**Non-specific serine/threonine protein kinase (MARK2), Chlorocebus sabaeus**

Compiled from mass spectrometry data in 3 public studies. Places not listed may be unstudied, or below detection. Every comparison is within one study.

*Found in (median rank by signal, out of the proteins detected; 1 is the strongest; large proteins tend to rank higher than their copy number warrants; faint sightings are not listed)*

Vero E6 cells	#2200 of 5100 (2 studies, 1900 to 2600)
Vero E6 cells (Chlorocebus sabaeus with Severe acute respiratory syndrome coronavirus 2)	#2500 of 5200 (2 studies, 2400 to 2600)
COS-7 cells	#3400 of 7900 (1 study)